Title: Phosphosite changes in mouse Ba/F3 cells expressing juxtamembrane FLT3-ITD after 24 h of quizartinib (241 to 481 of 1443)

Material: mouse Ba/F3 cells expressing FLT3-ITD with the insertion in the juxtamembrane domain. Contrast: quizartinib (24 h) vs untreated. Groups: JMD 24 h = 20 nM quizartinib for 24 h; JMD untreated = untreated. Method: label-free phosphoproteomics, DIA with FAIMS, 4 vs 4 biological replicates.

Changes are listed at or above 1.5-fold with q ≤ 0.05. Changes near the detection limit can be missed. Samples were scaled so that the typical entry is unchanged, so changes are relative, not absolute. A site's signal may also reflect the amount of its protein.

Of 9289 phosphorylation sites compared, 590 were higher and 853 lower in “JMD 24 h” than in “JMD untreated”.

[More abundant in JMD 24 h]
gene_name	residue	protein_id	fold	consistent_replicates	q
L1cam	S1197	P11627	2.6-fold	4/4	0.009
Slc25a11	S6	Q9CR62	2.6-fold	4/4	0.04
Sub1	S19	P11031	2.6-fold	4/4	0.04
Epb41l2	S193	O70318	2.6-fold	4/4	0.008
Aff1	S382	O88573	2.6-fold	4/4	0.006
Lst1	Y62	O08843	2.6-fold	3/3	0.03
Sh3kbp1	S631	Q8R550	2.5-fold	4/4	0.006
Ccar2	S568	Q8VDP4	2.5-fold	4/4	0.008
Bap1	S512	Q99PU7	2.5-fold	3/3	0.02
H1-3	S2	P43277	2.5-fold	4/4	0.008
Arfgap3	S331	Q9D8S3	2.5-fold	4/4	0.02
Frg1	S201	P97376	2.5-fold	4/4	0.01
Ufd1	S299	P70362	2.5-fold	3/3	0.01
Dennd1c	S699	Q8CFK6	2.5-fold	4/4	0.04
Rassf2	S145	Q8BMS9	2.5-fold	4/4	0.01
Runx1	S212	Q03347	2.5-fold	3/3	0.01
Tmx4	S247	Q8C0L0	2.5-fold	4/4	0.01
Chd4	T1542	Q6PDQ2	2.5-fold	4/4	0.04
Dock2	T1784	Q8C3J5	2.5-fold	3/3	0.02
Uvssa	S403	Q9D479	2.5-fold	4/4	0.007
Zmynd8	S627	Q3UH28	2.5-fold	3/3	0.02
Usp39	S46	Q3TIX9	2.5-fold	4/4	0.009
Brd7	T490 and/or T495	O88665	2.5-fold	4/4	0.03
Gtf2f1	S433	Q3THK3	2.5-fold	4/4	0.02
Zrsr2-ps1	S418	Q64707	2.5-fold	4/4	0.01
Ptbp1	S437	P17225	2.4-fold	4/4	0.02
Uhrf2	S668	Q7TMI3	2.4-fold	2/2	0.03
Mdc1	T1056	Q5PSV9	2.4-fold	4/4	0.02
Vamp8	T54	O70404	2.4-fold	3/3	0.05
Ubxn6	S36	Q99PL6	2.4-fold	4/4	0.008
Sipa1l1	S198	Q8C0T5	2.4-fold	4/4	0.01
Pabpn1	S91	Q8CCS6	2.4-fold	3/3	0.03
Mepce	T268	Q8K3A9	2.4-fold	3/3	0.04
Ppm1h	T113	Q3UYC0	2.4-fold	3/3	0.01
Arhgap45	S23	Q3TBD2	2.4-fold	3/3	0.04
Trpm7	T555	Q923J1	2.4-fold	3/3	0.01
Bckdha	S336	P50136	2.4-fold	2/2	0.04
Tcp11l2	S16	Q8K1H7	2.4-fold	4/4	0.04
Tmem94	S444	Q7TSH8	2.4-fold	4/4	0.02
Arhgap6	S758	O54834	2.4-fold	4/4	0.02
Ncl	S616	P09405	2.4-fold	4/4	0.01
Smap2	S239	Q7TN29	2.4-fold	3/3	0.02
Chd3	S1653	B1AR17	2.4-fold	4/4	0.01
Fip1l1	S483	Q9D824	2.4-fold	4/4	0.02
Ppm1g	T122	Q61074	2.4-fold	4/4	0.008
Brd7	S482	O88665	2.3-fold	4/4	0.03
Pcnp	S147	Q6P8I4	2.3-fold	4/4	0.04
Dock2	S1782	Q8C3J5	2.3-fold	2/2	0.03
Mier1	S376	Q5UAK0	2.3-fold	4/4	0.01
Pds5b	S1162	Q4VA53	2.3-fold	4/4	0.01
H1-2/H1-6/H1-4/…	S102	P15864	2.3-fold	4/4	0.01
Hexim1	S52	Q8R409	2.3-fold	4/4	0.04
Utrn	S933	E9Q6R7	2.3-fold	4/4	0.04
Nfrkb	S228	Q6PIJ4	2.3-fold	4/4	0.007
Ptbp1	S361	P17225	2.3-fold	3/3	0.05
Pcyt1a	S362	P49586	2.3-fold	4/4	0.02
Esyt2	S663	Q3TZZ7	2.3-fold	4/4	0.008
H1-2/H1-6/H1-4/…	S104	P15864	2.3-fold	3/3	0.02
Mtx3	S284	D3YTP3	2.3-fold	4/4	0.01
Stim1	S660	P70302	2.3-fold	3/3	0.03
Smarca4	T609	Q3TKT4	2.3-fold	4/4	0.01
Eeig2	S197	Q8BQS4	2.3-fold	2/2	0.01
Bbc3	S21	Q99ML1	2.3-fold	4/4	0.01
Klc4	S565	Q9DBS5	2.3-fold	4/4	0.02
Ccdc82	S286	Q6PG04	2.3-fold	3/3	0.02
Tmem94	S445	Q7TSH8	2.3-fold	4/4	0.01
Deaf1	S177	Q9Z1T5	2.3-fold	4/4	0.02
Dok3	S274	Q9QZK7	2.2-fold	3/3	0.02
Klc4	S590	Q9DBS5	2.2-fold	4/4	0.01
Med1	S1021	Q925J9	2.2-fold	3/3	0.02
Samsn1	S371	P57725	2.2-fold	4/4	0.01
Samsn1	S370	P57725	2.2-fold	2/2	0.03
Top2b	S1332	Q64511	2.2-fold	4/4	0.05
Ogfod1	S371	Q3U0K8	2.2-fold	4/4	0.007
Rsf1	S217	E9PWW9	2.2-fold	4/4	0.03
Prkcb/Prkca/Prkcg	T500	P68404	2.2-fold	2/2	0.03
Crtc3	S4	Q91X84	2.2-fold	4/4	0.007
Med12	S699	A2AGH6	2.2-fold	4/4	0.02
Akap8l	S284	Q9R0L7	2.2-fold	4/4	0.008
Cltc	T394	Q68FD5	2.2-fold	3/3	0.03
Gabpb2	S218	P81069	2.2-fold	3/3	0.03
Vamp5	S41	Q9Z2P8	2.2-fold	4/4	0.008
Ccar2	S626	Q8VDP4	2.2-fold	4/4	0.02
Mob1b/Mob1a	T35	Q8BPB0	2.2-fold	4/4	0.03
Rybp	S127	Q8CCI5	2.2-fold	4/4	0.03
Cebpe	S188	Q6PZD9	2.2-fold	4/4	0.01
Ddias	S729	Q6NZG4	2.2-fold	2/2	0.03
Brd7	S483	O88665	2.2-fold	4/4	0.03
Pts	S27	Q9R1Z7	2.2-fold	4/4	0.05
Eno1	S63	P17182	2.2-fold	2/2	0.05
Med1	T1032	Q925J9	2.2-fold	3/3	0.03
Atp2a2	S663	O55143	2.2-fold	3/3	0.02
Abcf3	S83	Q8K268	2.2-fold	3/3	0.04
Irak3	S480	Q8K4B2	2.2-fold	4/4	0.02
Dcps	S23	Q9DAR7	2.2-fold	3/3	0.02
Acap2	S387	Q6ZQK5	2.2-fold	4/4	0.01
Bcl7b	S134	Q921K9	2.2-fold	4/4	0.03
Zfpm1	S684	O35615	2.2-fold	3/3	0.04
Eeig2	S267	Q8BQS4	2.2-fold	4/4	0.04
Slc9a1	S790	Q61165	2.2-fold	3/3	0.01
Tiam1	S726	Q60610	2.2-fold	4/4	0.02
Sptan1	S1217	P16546	2.2-fold	4/4	0.01
Rragc	S94	Q99K70	2.2-fold	4/4	0.03
Helb	S505	Q6NVF4	2.2-fold	3/3	0.04
Sh3kbp1	S274	Q8R550	2.2-fold	3/3	0.03
Phc3	S261	Q8CHP6	2.2-fold	3/3	0.04
Acin1	S387	Q9JIX8	2.2-fold	4/4	0.02
Znf579	S486	Q80VM4	2.1-fold	4/4	0.02
Samsn1	S23	P57725	2.1-fold	4/4	0.01
Arhgdib	S19	Q61599	2.1-fold	4/4	0.03
Srrm2	S1685	Q8BTI8	2.1-fold	3/3	0.05
Zcchc8	T495	Q9CYA6	2.1-fold	4/4	0.04
Sipa1l1	S1181	Q8C0T5	2.1-fold	2/2	0.03
Atp2b4	S329	Q6Q477	2.1-fold	2/2	0.04
Bcl7b	S112	Q921K9	2.1-fold	4/4	0.04
Git2	S449	Q9JLQ2	2.1-fold	3/3	0.05
Acap1	T739	Q8K2H4	2.1-fold	3/3	0.01
Impdh2	S159	P24547	2.1-fold	4/4	0.02
Arhgap6	S850	O54834	2.1-fold	3/3	0.02
Sbno1	S212	Q689Z5	2.1-fold	4/4	0.04

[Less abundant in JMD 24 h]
symbol	residue	accession	fold	consistent_replicates	q
Tax1bp1	S491	Q3UKC1	3.5-fold	3/3	0.01
Ankle2	S820	Q6P1H6	3.5-fold	4/4	0.007
Lyl1	S133	P27792	3.5-fold	4/4	0.02
Junb	S256	P09450	3.5-fold	3/3	0.03
Eif4b	T420	Q8BGD9	3.5-fold	2/2	0.03
Brwd1	S1689	Q921C3	3.5-fold	4/4	0.006
Cluh	S1300	Q5SW19	3.5-fold	4/4	0.006
Acaca	S1262	Q5SWU9	3.4-fold	2/2	0.05
Tax1bp1	S254	Q3UKC1	3.4-fold	2/2	0.02
Secisbp2	S229	Q3U1C4	3.4-fold	4/4	0.008
Ankrd17	S1692	Q99NH0	3.4-fold	4/4	0.03
Mcm10	T85	Q0VBD2	3.4-fold	4/4	0.01
Baz1a	S1352	O88379	3.4-fold	4/4	0.04
Grb7	S86	Q03160	3.4-fold	3/3	0.03
Cdca3	S67	Q99M54	3.4-fold	4/4	0.02
Arhgef2	S955	Q60875	3.4-fold	4/4	0.01
Ankrd17	S2063	Q99NH0	3.4-fold	4/4	0.006
Coro1a	S426	O89053	3.4-fold	4/4	0.01
Brca1	S1152 and/or S1154	P48754	3.4-fold	3/3	0.01
Osbp	S336	Q3B7Z2	3.4-fold	4/4	0.01
Cep55	S426	Q8BT07	3.4-fold	4/4	0.007
Prag1	S131	Q571I4	3.4-fold	2/2	0.01
Tbc1d10b	S693	Q8BHL3	3.3-fold	4/4	0.007
Txlna	S515	Q6PAM1	3.3-fold	4/4	0.04
Gtse1	S726	Q8R080	3.3-fold	4/4	0.02
Srpk2	S487	O54781	3.3-fold	4/4	0.01
Cad	S1859	B2RQC6	3.3-fold	4/4	0.008
Rasal3	S259	Q8C2K5	3.3-fold	4/4	0.02
Tjap1	S452	Q9DCD5	3.3-fold	4/4	0.05
Lmtk2	S784	Q3TYD6	3.3-fold	3/3	0.03
Slc20a1	S273	Q61609	3.3-fold	4/4	0.008
Zyx	S144	Q62523	3.3-fold	3/3	0.03
Macir	S167	Q8VEB3	3.3-fold	4/4	0.01
Mybbp1a	S1280	Q7TPV4	3.2-fold	4/4	0.007
Wdfy4	S3122	E9Q2M9	3.2-fold	4/4	0.008
Rbbp8	S233	Q80YR6	3.2-fold	3/3	0.01
Trim33	S1134	Q99PP7	3.2-fold	4/4	0.02
Serbp1	S252	Q9CY58	3.2-fold	3/3	0.02
Slc38a1	S52	Q8K2P7	3.2-fold	4/4	0.02
Hdgfl2	S450	Q3UMU9	3.2-fold	4/4	0.03
Npm1	S4	Q61937	3.2-fold	2/2	0.02
Tom1	S462	O88746	3.2-fold	4/4	0.008
Ampd2	S821	Q9DBT5	3.2-fold	2/2	0.03
Mrtfa	S606	Q8K4J6	3.2-fold	2/2	0.01
Rb1	S800	P13405	3.2-fold	4/4	0.02
Enkd1	S52	Q7TSV9	3.2-fold	2/2	0.008
Lin54	S310	Q571G4	3.2-fold	3/3	0.01
Ppp1r12c	S411	Q3UMT1	3.2-fold	4/4	0.008
Aimp1	S107	P31230	3.2-fold	2/2	0.01
Rps6ka1	S352	P18653	3.2-fold	4/4	0.01
Eif4g3	T417	Q80XI3	3.2-fold	3/3	0.05
Spdl1	S558	Q923A2	3.1-fold	4/4	0.008
Ankrd17	S1696	Q99NH0	3.1-fold	3/3	0.02
Wrnip1	S75	Q91XU0	3.1-fold	4/4	0.04
Uhrf1	S95	Q8VDF2	3.1-fold	2/2	0.04
Osbp	S333	Q3B7Z2	3.1-fold	4/4	0.02
Ifitm3	Y20	Q9CQW9	3.1-fold	3/3	0.01
Slc9a1	S707	Q61165	3.1-fold	4/4	0.01
Cenpc	S612	P49452	3.1-fold	3/3	0.01
Klf16	T51	P58334	3.1-fold	4/4	0.01
Eif4ebp2	T37	P70445	3.1-fold	3/3	0.04
Top2a	S1211	Q01320	3.1-fold	4/4	0.008
Ythdf2	S39	Q91YT7	3.1-fold	3/3	0.04
Map1a	S2209	Q9QYR6	3.1-fold	3/3	0.01
Ankrd17	S2055	Q99NH0	3.1-fold	4/4	0.006
Mybbp1a	T1191	Q7TPV4	3.1-fold	4/4	0.04
Brwd1	S1686	Q921C3	3.1-fold	4/4	0.03
Mki67	S128	E9PVX6	3.1-fold	4/4	0.02
Pttg1	S162	Q9CQJ7	3.1-fold	4/4	0.01
Ppp6r1	S739	Q7TSI3	3.1-fold	2/2	0.05
Ranbp2	S2113	Q9ERU9	3.1-fold	4/4	0.01
Foxk2	S385	Q3UCQ1	3.1-fold	3/3	0.03
Ranbp2	S2117	Q9ERU9	3.1-fold	3/3	0.05
Szrd1	S37	Q6NXN1	3.1-fold	3/3	0.05
Snx17	S409	Q8BVL3	3-fold	4/4	0.008
Map3k1	S518	P53349	3-fold	4/4	0.01
Nek9	S834	Q8K1R7	3-fold	2/2	0.05
Pcm1	S1868	Q9R0L6	3-fold	2/2	0.03
Supt3	S325	Q8BVY4	3-fold	4/4	0.01
Zfand5	S48	O88878	3-fold	3/3	0.006
Ric1	T991	Q69ZJ7	3-fold	4/4	0.04
Map4	S345	P27546	3-fold	4/4	0.007
Rgcc	S97	Q9DBX1	3-fold	2/2	0.03
Ndrg3	S334	Q9QYF9	3-fold	4/4	0.008
Nup153	S339	E9Q3G8	3-fold	4/4	0.01
Nmd3	T470	Q99L48	3-fold	4/4	0.03
Pcf11	S488	G3X9Z4	3-fold	4/4	0.04
Mfap3	S327	Q922T2	3-fold	4/4	0.008
Zc3hc1	S337	Q80YV2	3-fold	4/4	0.01
Tacc1	S376	Q6Y685	3-fold	4/4	0.01
Scrib	S1211	Q80U72	3-fold	4/4	0.01
Cic	S2304	Q924A2	3-fold	4/4	0.01
Junb	S248	P09450	3-fold	3/3	0.05
Dnttip2	S261	Q8R2M2	3-fold	3/3	0.009
Hide1	S209	Q75VT8	3-fold	3/3	0.03
Nifk	S304	Q91VE6	3-fold	4/4	0.009
Kat7	S52	Q5SVQ0	3-fold	4/4	0.04
Obi1	S210	Q8K2Y0	3-fold	4/4	0.01
Baz2a	S1383	Q91YE5	2.9-fold	4/4	0.03
Ranbp2	S2299	Q9ERU9	2.9-fold	4/4	0.03
Rad18	S99	Q9QXK2	2.9-fold	3/3	0.02
Usp36	S610	B1AQJ2	2.9-fold	4/4	0.03
Ranbp1	S14	P34022	2.9-fold	4/4	0.03
Rif1	S2144	Q6PR54	2.9-fold	4/4	0.01
Prrc2a	S761	Q7TSC1	2.9-fold	4/4	0.01
Lrrfip1	S302	Q3UZ39	2.9-fold	3/3	0.02
Ankrd17/Muc20	S1705	Q99NH0	2.9-fold	3/3	0.01
Rcsd1	S116	Q3UZA1	2.9-fold	4/4	0.02
Plekhg3	S1291	Q4VAC9	2.9-fold	3/3	0.02
Dot1l	S1011	Q6XZL8	2.9-fold	3/3	0.04
Svil	S220	Q8K4L3	2.9-fold	3/3	0.05
Prr11	S352	Q8BHE0	2.9-fold	2/2	0.04
Hspbp1	S349	Q99P31	2.9-fold	4/4	0.01
Tfeb	S108	Q9R210	2.9-fold	4/4	0.03
Ftsj3	S679	Q9DBE9	2.9-fold	3/3	0.02
Riok2	S433	Q9CQS5	2.9-fold	4/4	0.02
Nfil3	S301	O08750	2.9-fold	4/4	0.01
Larp1	S827	Q6ZQ58	2.9-fold	2/2	0.04
Lin54	S314	Q571G4	2.9-fold	3/3	0.01
Helb	S1026	Q6NVF4	2.9-fold	2/2	0.01
Lrch4	S25	Q921G6	2.9-fold	4/4	0.03